Title: Mus musculus Trpc2 – Short transient receptor potential channel 2 [Q9R244]

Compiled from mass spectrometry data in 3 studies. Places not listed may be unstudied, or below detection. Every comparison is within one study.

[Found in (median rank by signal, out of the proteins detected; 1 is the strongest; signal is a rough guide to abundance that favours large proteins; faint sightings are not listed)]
- muscle | rank 560 of 840 (1 study)

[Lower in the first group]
- medium conditioned for 24 h by gonadal white adipose tissue adipocytes from high-fat-diet-fed mice; medium from Atg7 knockout adipocytes vs medium from wild type adipocytes, both on high-fat diet: 5.4× (n=4)
- kidney of mice with hepatocyte-specific Uox deletion and control mice; liver-specific Uox knockout vs control: 2.3× (n=6)